Trypanosoma cruzi Tc00.1047053508479.350 – Uncharacterized protein

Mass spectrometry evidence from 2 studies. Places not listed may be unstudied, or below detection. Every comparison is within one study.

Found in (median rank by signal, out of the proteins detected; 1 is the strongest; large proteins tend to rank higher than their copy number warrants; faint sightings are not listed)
- cultured cells [rank 790 of 1900 (1 study)]
- epimastigotes [rank 1700 of 7500 (1 study)]
- cultured cells [rank 990 of 1900 (1 study)]
- amastigotes [rank 1800 of 4700 (1 study)]
- trypomastigotes [rank 2000 of 3400 (1 study)]